## C4B63_4g433 – EF-hand domain-containing protein in Trypanosoma cruzi [A0A2V2W1Q9]

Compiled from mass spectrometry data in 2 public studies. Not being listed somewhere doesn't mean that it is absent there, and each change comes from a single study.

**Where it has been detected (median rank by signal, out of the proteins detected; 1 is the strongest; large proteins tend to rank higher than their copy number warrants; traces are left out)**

  trypomastigotes | no. 460 of 2300 (1 study)
  cultured cells | no. 1400 of 3200 (1 study)
  cultured cells (Trypanosoma cruzi with Rattus norvegicus) | no. 1800 of 3100 (1 study)

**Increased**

  Trypanosoma cruzi Sylvio X10 metacyclic trypomastigotes purified from culture vs Trypanosoma cruzi Sylvio X10 epimastigotes from axenic culture; metacyclic trypomastigotes vs epimastigotes: 9.2-fold (n=4)
  Trypanosoma cruzi Sylvio X10 amastigotes purified from infected H9-C2 cardiomyocyte cultures vs Trypanosoma cruzi Sylvio X10 epimastigotes from axenic culture; amastigotes vs epimastigotes: 7.5-fold (n=4)
  Trypanosoma cruzi Sylvio X10 cell culture-derived trypomastigotes from infected H9-C2 cardiomyocyte cultures vs Trypanosoma cruzi Sylvio X10 epimastigotes from axenic culture; cell-derived trypomastigotes vs epimastigotes: 14-fold (n=4)